Sus scrofa XP_003128181.1, 40S ribosomal protein S5

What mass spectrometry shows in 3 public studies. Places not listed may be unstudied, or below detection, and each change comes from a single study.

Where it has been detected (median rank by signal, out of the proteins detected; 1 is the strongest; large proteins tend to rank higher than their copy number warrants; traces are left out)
- muscle satellite cells	#91 of 2700 (1 study)
- skeletal muscle (upper arm)	#440 of 1600 (1 study)
- skeletal muscle (thigh)	#480 of 1700 (1 study)
- skeletal muscle	#590 of 1800 (2 studies, 520 to 650)
- heart	#630 of 1700 (1 study)
- triceps brachii muscle	#620 of 950 (1 study)